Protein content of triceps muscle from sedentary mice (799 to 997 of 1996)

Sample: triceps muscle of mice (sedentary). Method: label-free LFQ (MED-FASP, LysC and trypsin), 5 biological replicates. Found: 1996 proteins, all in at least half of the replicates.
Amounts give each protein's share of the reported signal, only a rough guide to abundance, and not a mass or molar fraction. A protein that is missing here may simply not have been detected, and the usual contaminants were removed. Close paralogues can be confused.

799. Heat shock protein beta-8 (Hspb8) [Q9JK92] [24 ppm]
800. Transaldolase (Taldo1) [Q93092] [24 ppm]
801. Omega-amidase NIT2 (Nit2) [Q9JHW2] [24 ppm]
802. Dual specificity mitogen-activated protein kinase kinase 1 (Map2k1) [P31938] [24 ppm]
803. Epimerase family protein SDR39U1 (Sdr39u1) [Q5M8N4] [24 ppm]
804. Nucleolin (Ncl) [P09405] [24 ppm]
805. NADH dehydrogenase [ubiquinone] 1 alpha subcomplex subunit 11 (Ndufa11) [Q9D8B4] [24 ppm]
806. Proteasome subunit beta type-7 (Psmb7) [P70195] [24 ppm]
807. Acyl-Coenzyme A dehydrogenase family, member 12 (Acad12) [D3Z7X0] [23 ppm]
808. Large ribosomal subunit protein eL24 (Rpl24) [Q8BP67] [23 ppm]
809. BAR/IMD domain-containing adapter protein 2 (Baiap2) [Q8BKX1] [23 ppm]
810. NLR family member X1 (Nlrx1) [Q3TL44] [23 ppm]
811. ER membrane protein complex subunit 1 (Emc1) [Q8C7X2] [23 ppm]
812. Tyrosine--tRNA ligase, cytoplasmic (Yars1) [Q91WQ3] [23 ppm]
813. Small ribosomal subunit protein eS28 (Rps28) [P62858] [23 ppm]
814. Mitochondrial proton/calcium exchanger protein (Letm1) [Q9Z2I0] [23 ppm]
815. Eukaryotic translation initiation factor 2 subunit 3, X-linked (Eif2s3x/Eif2s3y) [Q9Z0N1] [23 ppm]
816. Cell cycle and apoptosis regulator protein 2 (Ccar2) [Q8VDP4] [23 ppm]
817. Small ribosomal subunit protein eS19 (Rps19) [Q9CZX8] [23 ppm]
818. Large ribosomal subunit protein uL18 (Rpl5) [P47962] [23 ppm]
819. Small ribosomal subunit protein eS26 (Rps26) [P62855] [23 ppm]
820. Murinoglobulin-1 (Mug1) [P28665] [23 ppm]
821. Ras-related protein Rab-6A (Rab6a) [P35279] [23 ppm]
822. AP-2 complex subunit alpha-2 (Ap2a2) [P17427] [23 ppm]
823. Acetyl-CoA carboxylase 1 (Acaca) [Q5SWU9] [23 ppm]
824. Translocon-associated protein subunit alpha (Ssr1) [Q9CY50] [23 ppm]
825. Myosin, light chain 12A, regulatory, non-sarcomeric (Myl12a) [Q6ZWQ9] [22 ppm]
826. Large ribosomal subunit protein uL5 (Rpl11) [Q9CXW4] [22 ppm]
827. Signal transducer and activator of transcription 5B (Stat5b) [P42232] [22 ppm]
828. Endonuclease G, mitochondrial (Endog) [O08600] [22 ppm]
829. Filamin-A (Flna) [Q8BTM8] [22 ppm]
830. Tubulin polymerization-promoting protein family member 3 (Tppp3) [Q9CRB6] [22 ppm]
831. Eukaryotic translation initiation factor 2 subunit 1 (Eif2s1) [Q6ZWX6] [22 ppm]
832. Myeloid leukemia factor 1 (Mlf1) [Q9QWV4] [22 ppm]
833. Bisphosphoglycerate mutase (Bpgm) [P15327] [22 ppm]
834. Dual specificity mitogen-activated protein kinase kinase 6 (Map2k6) [P70236] [22 ppm]
835. Heat shock 70 kDa protein 1B (Hspa1b/Hspa1a) [P17879] [22 ppm]
836. COP9 signalosome complex subunit 4 (Cops4) [O88544] [22 ppm]
837. Sodium channel protein type 4 subunit alpha (Scn4a) [Q9ER60] [22 ppm]
838. Heat shock protein 75 kDa, mitochondrial (Trap1) [Q9CQN1] [22 ppm]
839. Calnexin (Canx) [P35564] [22 ppm]
840. Dynamin-like GTPase OPA1, mitochondrial (Opa1) [P58281] [21 ppm]
841. Acetyl-coenzyme A synthetase 2-like, mitochondrial (Acss1) [Q99NB1] [21 ppm]
842. Myosin light chain kinase, smooth muscle (Mylk) [Q6PDN3] [21 ppm]
843. Alpha-actinin-4 (Actn4) [P57780] [21 ppm]
844. Catalase (Cat) [P24270] [21 ppm]
845. Small ribosomal subunit protein uS12 (Rps23) [P62267] [21 ppm]
846. Proteasome subunit beta type-5 (Psmb5) [O55234] [21 ppm]
847. Unconventional myosin-XVIIIa (Myo18a) [Q9JMH9] [21 ppm]
848. Myosin light polypeptide 6 (Myl6) [Q60605] [21 ppm]
849. ADP-ribosylation factor 4 (Arf4) [P61750] [21 ppm]
850. von Willebrand factor A domain-containing protein 5A (Vwa5a) [Q99KC8] [21 ppm]
851. Biliverdin reductase A (Blvra) [Q9CY64] [21 ppm]
852. Endoplasmic reticulum resident protein 44 (Erp44) [Q9D1Q6] [21 ppm]
853. 2-oxoisovalerate dehydrogenase subunit alpha, mitochondrial (Bckdha) [P50136] [21 ppm]
854. Annexin A7 (Anxa7) [Q07076] [21 ppm]
855. Threonine--tRNA ligase 2, cytoplasmic (Tars3) [Q8BLY2] [21 ppm]
856. ADP-ribosylhydrolase ARH1 (Adprh) [P54923] [21 ppm]
857. Dynactin subunit 1 (Dctn1) [O08788] [21 ppm]
858. Mitochondrial potassium channel ATP-binding subunit (Abcb8) [Q9CXJ4] [21 ppm]
859. Eukaryotic translation initiation factor 3 subunit F (Eif3f) [Q9DCH4] [21 ppm]
860. Low molecular weight phosphotyrosine protein phosphatase (Acp1) [Q9D358] [21 ppm]
861. Hsc70-interacting protein (St13) [Q99L47] [21 ppm]
862. Large ribosomal subunit protein uL15 (Rpl27a) [P14115] [21 ppm]
863. Epidermal growth factor receptor (Egfr) [Q01279] [21 ppm]
864. Heat shock protein beta-7 (Hspb7) [P35385] [21 ppm]
865. Endoplasmic reticulum junction formation protein lunapark (Lnpk) [Q7TQ95] [20 ppm]
866. Proteasome activator complex subunit 1 (Psme1) [P97371] [20 ppm]
867. SUN domain-containing protein 2 (Sun2) [Q8BJS4] [20 ppm]
868. ADP-ribosylation factor 1 (Arf1/Arf3) [P84078] [20 ppm]
869. Vesicular integral-membrane protein VIP36 (Lman2) [Q9DBH5] [20 ppm]
870. Glutathione S-transferase kappa 1 (Gstk1) [Q9DCM2] [20 ppm]
871. Cathepsin B (Ctsb) [P10605] [20 ppm]
872. Large ribosomal subunit protein uL24 (Rpl26) [P61255] [20 ppm]
873. Choline transporter-like protein 2 (Slc44a2) [Q8BY89] [20 ppm]
874. Peptidyl-prolyl cis-trans isomerase B (Ppib) [P24369] [20 ppm]
875. Coronin-6 (Coro6) [Q920M5] [20 ppm]
876. Cytochrome c oxidase subunit 7B, mitochondrial (Cox7b) [P56393] [20 ppm]
877. 1,4-alpha-glucan-branching enzyme (Gbe1) [Q9D6Y9] [20 ppm]
878. Fibrinogen gamma chain (Fgg) [Q8VCM7] [20 ppm]
879. NAD-dependent protein deacetylase sirtuin-2 (Sirt2) [Q8VDQ8] [20 ppm]
880. Ferrochelatase, mitochondrial (Fech) [P22315] [20 ppm]
881. Collagen alpha-6(VI) chain (Col6a6) [Q8C6K9] [20 ppm]
882. cAMP-dependent protein kinase type I-alpha regulatory subunit (Prkar1a) [Q9DBC7] [20 ppm]
883. Transmembrane protein 65 (Tmem65) [Q4VAE3] [20 ppm]
884. Phenylalanine--tRNA ligase alpha subunit (Farsa) [Q8C0C7] [20 ppm]
885. Calcium-activated potassium channel subunit alpha-1 (Kcnma1) [Q08460] [20 ppm]
886. Stomatin-like protein 2, mitochondrial (Stoml2) [Q99JB2] [20 ppm]
887. Prostaglandin reductase-3 (Ptgr3) [Q8BGC4] [20 ppm]
888. Ras GTPase-activating protein-binding protein 1 (G3bp1) [P97855] [20 ppm]
889. Exopolyphosphatase PRUNE1 (Prune1) [Q8BIW1] [19 ppm]
890. Methionine--tRNA ligase, cytoplasmic (Mars1) [Q68FL6] [19 ppm]
891. Beta-actin-like protein 2 (Actbl2) [Q8BFZ3] [19 ppm]
892. Delta-aminolevulinic acid dehydratase (Alad) [P10518] [19 ppm]
893. S-methyl-5'-thioadenosine phosphorylase (Mtap) [Q9CQ65] [19 ppm]
894. Sideroflexin-3 (Sfxn3) [Q91V61] [19 ppm]
895. E3 ubiquitin-protein ligase HUWE1 (Huwe1) [Q7TMY8] [19 ppm]
896. Thrombospondin-4 (Thbs4) [Q9Z1T2] [19 ppm]
897. ATPase family AAA domain-containing protein 3A (Atad3a) [Q925I1] [19 ppm]
898. Protein argonaute-2 (Ago2) [Q8CJG0] [19 ppm]
899. Large proline-rich protein BAG6 (Bag6) [Q9Z1R2] [19 ppm]
900. Stalled ribosome sensor GCN1 (Gcn1) [E9PVA8] [19 ppm]
901. Dystroglycan 1 (Dag1) [Q62165] [19 ppm]
902. Ubiquitin thioesterase OTUB1 (Otub1) [Q7TQI3] [19 ppm]
903. Elongin-C (Eloc) [P83940] [19 ppm]
904. Carnosine synthase 1 (Carns1) [Q6ZPS2] [19 ppm]
905. Ferritin light chain 1 (Ftl1) [P29391] [19 ppm]
906. Mitochondrial fission factor (Mff) [Q6PCP5] [19 ppm]
907. Aminopeptidase B (Rnpep) [Q8VCT3] [19 ppm]
908. Proteasome subunit beta type-1 (Psmb1) [O09061] [19 ppm]
909. RNA-splicing ligase RtcB homolog (Rtcb) [Q99LF4] [19 ppm]
910. Delta(3,5)-Delta(2,4)-dienoyl-CoA isomerase, mitochondrial (Ech1) [O35459] [18 ppm]
911. cAMP-dependent protein kinase catalytic subunit beta (Prkacb) [P68181] [18 ppm]
912. Protein disulfide-isomerase A6 (Pdia6) [Q922R8] [18 ppm]
913. Serine--tRNA ligase, cytoplasmic (Sars1) [P26638] [18 ppm]
914. Neurofilament light polypeptide (Nefl) [P08551] [18 ppm]
915. Thimet oligopeptidase (Thop1) [Q8C1A5] [18 ppm]
916. COP9 signalosome complex subunit 6 (Cops6) [O88545] [18 ppm]
917. Eukaryotic initiation factor 4A-I (Eif4a1) [P60843] [18 ppm]
918. Small ribosomal subunit protein eS12 (Rps12) [P63323] [18 ppm]
919. Coatomer subunit beta (Copb1) [Q9JIF7] [18 ppm]
920. 14-3-3 protein eta (Ywhah) [P68510] [18 ppm]
921. Methylmalonyl-CoA mutase, mitochondrial (Mmut) [P16332] [18 ppm]
922. Unconventional myosin-Ie (Myo1e) [E9Q634] [18 ppm]
923. Annexin A1 (Anxa1) [P10107] [18 ppm]
924. Antithrombin-III (Serpinc1) [P32261] [18 ppm]
925. Dual specificity protein phosphatase 3 (Dusp3) [Q9D7X3] [18 ppm]
926. 4'-phosphopantetheine phosphatase (Pank4) [Q80YV4] [18 ppm]
927. ADP/ATP translocase 2 (Slc25a5) [P51881] [18 ppm]
928. Aminoacyl tRNA synthase complex-interacting multifunctional protein 1 (Aimp1) [P31230] [18 ppm]
929. Mitochondrial import inner membrane translocase subunit Tim13 (Timm13) [P62075] [18 ppm]
930. Microtubule-associated protein tau (Mapt) [P10637] [18 ppm]
931. Pericentriolar material 1 protein (Pcm1) [Q9R0L6] [18 ppm]
932. Nucleosome assembly protein 1-like 4 (Nap1l4) [Q78ZA7] [18 ppm]
933. Alpha-mannosidase 2x (Man2a2) [Q8BRK9] [18 ppm]
934. Heterogeneous nuclear ribonucleoprotein D0 (Hnrnpd) [Q60668] [17 ppm]
935. Tensin-1 (Tns1) [E9Q0S6] [17 ppm]
936. Ras suppressor protein 1 (Rsu1) [Q01730] [17 ppm]
937. Transmembrane protein 143 (Tmem143) [Q8VD26] [17 ppm]
938. Cathepsin D (Ctsd) [P18242] [17 ppm]
939. ADP-ribosylation factor 5 (Arf5) [P84084] [17 ppm]
940. Citramalyl-CoA lyase, mitochondrial (Clybl) [Q8R4N0] [17 ppm]
941. Protein transport protein Sec61 subunit beta (Sec61b) [Q9CQS8] [17 ppm]
942. Tumor protein D54 (Tpd52l2) [Q9CYZ2] [17 ppm]
943. TOM1-like protein 2 (Tom1l2) [Q5SRX1] [17 ppm]
944. Tripeptidyl-peptidase 1 (Tpp1) [O89023] [17 ppm]
945. Cell division control protein 42 homolog (Cdc42) [P60766] [17 ppm]
946. Large ribosomal subunit protein uL23 (Rpl23a) [P62751] [17 ppm]
947. Protein phosphatase 1 regulatory subunit 1A (Ppp1r1a) [Q9ERT9] [17 ppm]
948. Ras-related protein Rab-5A (Rab5a) [Q9CQD1] [17 ppm]
949. Xaa-Pro dipeptidase (Pepd) [Q11136] [17 ppm]
950. Adenylate kinase 4, mitochondrial (Ak4) [Q9WUR9] [17 ppm]
951. 26S proteasome non-ATPase regulatory subunit 5 (Psmd5) [Q8BJY1] [17 ppm]
952. Protein FAM210A (Fam210a) [Q8BGY7] [17 ppm]
953. Large ribosomal subunit protein eL32 (Rpl32) [P62911] [17 ppm]
954. Kinesin-1 heavy chain (Kif5b) [Q61768] [17 ppm]
955. Elongation factor G, mitochondrial (Gfm1) [Q8K0D5] [17 ppm]
956. Calumenin (Calu) [O35887] [17 ppm]
957. Collagen alpha-2(IV) chain (Col4a2) [P08122] [17 ppm]
958. Prosaposin (Psap) [Q61207] [17 ppm]
959. Fibronectin type III and SPRY domain-containing protein 2 (Fsd2) [Q8BZ52] [16 ppm]
960. Dynein light chain 2, cytoplasmic (Dynll2/Dynll1) [Q9D0M5] [16 ppm]
961. Kininogen-1 (Kng1) [O08677] [16 ppm]
962. Histidine--tRNA ligase, cytoplasmic (Hars1) [Q61035] [16 ppm]
963. Collagen alpha-1(IV) chain (Col4a1) [P02463] [16 ppm]
964. Ubiquitin carboxyl-terminal hydrolase 9X (Usp9x) [P70398] [16 ppm]
965. Ankyrin-3 (Ank3) [G5E8K5] [16 ppm]
966. Serine/threonine-protein phosphatase PGAM5, mitochondrial (Pgam5) [Q8BX10] [16 ppm]
967. Glutaredoxin-1 (Glrx) [Q9QUH0] [16 ppm]
968. Methylglutaconyl-CoA hydratase, mitochondrial (Auh) [Q9JLZ3] [16 ppm]
969. Ras-related protein Rap-1b (Rap1b) [Q99JI6] [16 ppm]
970. Glyoxalase domain-containing protein 4 (Glod4) [Q9CPV4] [16 ppm]
971. Protein phosphatase 1B (Ppm1b) [P36993] [16 ppm]
972. Protein LYRIC (Mtdh) [Q80WJ7] [16 ppm]
973. Coatomer subunit alpha (Copa) [Q8CIE6] [16 ppm]
974. Nidogen-2 (Nid2) [O88322] [16 ppm]
975. Tryptophan--tRNA ligase, cytoplasmic (Wars1) [P32921] [16 ppm]
976. Alpha-ketoglutarate dehydrogenase component 4 (Kgd4) [Q9CQX8] [16 ppm]
977. FH1/FH2 domain-containing protein 1 (Fhod1) [Q6P9Q4] [15 ppm]
978. EH domain-binding protein 1-like protein 1 (Ehbp1l1) [Q99MS7] [15 ppm]
979. Delta-sarcoglycan (Sgcd) [P82347] [15 ppm]
980. Mast cell carboxypeptidase A (Cpa3) [P15089] [15 ppm]
981. Guanine nucleotide-binding protein G(s) subunit alpha isoforms short (Gnas) [P63094] [15 ppm]
982. Splicing factor, proline- and glutamine-rich (Sfpq) [Q8VIJ6] [15 ppm]
983. Phospholipid hydroperoxide glutathione peroxidase GPX4 (Gpx4) [O70325] [15 ppm]
984. Bifunctional phosphoribosylaminoimidazole carboxylase/phosphoribosylaminoimidazole succinocarboxamide synthetase (Paics) [Q9DCL9] [15 ppm]
985. Eukaryotic translation initiation factor 3 subunit L (Eif3l) [Q8QZY1] [15 ppm]
986. 26S proteasome non-ATPase regulatory subunit 14 (Psmd14) [O35593] [15 ppm]
987. Ubiquitin carboxyl-terminal hydrolase 24 (Usp24) [B1AY13] [15 ppm]
988. 6-phosphofructo-2-kinase/fructose-2,6-bisphosphatase 1 (Pfkfb1) [P70266] [15 ppm]
989. Bcl-2-like protein 13 (Bcl2l13) [P59017] [15 ppm]
990. Importin-7 (Ipo7) [Q9EPL8] [15 ppm]
991. Torsin-1A-interacting protein 1 (Tor1aip1) [Q921T2] [15 ppm]
992. Oxysterol-binding protein 1 (Osbp) [Q3B7Z2] [15 ppm]
993. Persulfide dioxygenase ETHE1, mitochondrial (Ethe1) [Q9DCM0] [15 ppm]
994. Protein S100-A10 (S100a10) [P08207] [15 ppm]
995. Damage-control phosphatase ARMT1 (Armt1) [A6H630] [15 ppm]
996. Eukaryotic translation initiation factor 3 subunit J-A (Eif3j1/Eif3j2) [Q3UGC7] [15 ppm]
997. Actin-related protein 2 (Actr2) [P61161] [15 ppm]